== TG 38:2 ==

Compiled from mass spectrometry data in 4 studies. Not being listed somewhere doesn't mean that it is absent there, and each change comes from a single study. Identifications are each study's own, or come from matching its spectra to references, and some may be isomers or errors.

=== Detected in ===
- liver (Mus musculus)  1 study
- heart (Mus musculus)  1 study
- feces (Mus musculus)  1 study
- heart (Rattus norvegicus)  1 study
- kidney (Rattus norvegicus)  1 study
- lung (Rattus norvegicus)  1 study
- liver (Rattus norvegicus)  1 study